# Macaca fascicularis ERH (Enhancer of rudimentary homolog)

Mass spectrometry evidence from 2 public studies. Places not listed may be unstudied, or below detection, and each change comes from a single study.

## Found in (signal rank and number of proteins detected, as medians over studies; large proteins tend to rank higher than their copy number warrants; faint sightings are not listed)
spinal cord — rank 1300 of 5200 (1 study)
cerebral cortex — rank 1500 of 5300 (1 study)
liver — rank 2300 of 4300 (1 study)